== Ros1 – Proto-oncogene tyrosine-protein kinase ROS, Mus musculus ==

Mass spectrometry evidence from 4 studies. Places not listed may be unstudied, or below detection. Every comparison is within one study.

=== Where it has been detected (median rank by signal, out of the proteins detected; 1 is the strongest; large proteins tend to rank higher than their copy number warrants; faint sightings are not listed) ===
- NCU10K cells: no. 800 of 3600 (1 study)
- cortical GFP-negative cells: no. 1200 of 4700 (1 study)
- heart left ventricle: no. 1800 of 2900 (1 study)
- lineage-negative bone marrow cells: no. 2500 of 4000 (1 study)

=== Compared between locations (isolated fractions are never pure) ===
- GFP-positive interneurons vs GFP-negative cells, both sham [Mus musculus]: 1.6× lower (n=6)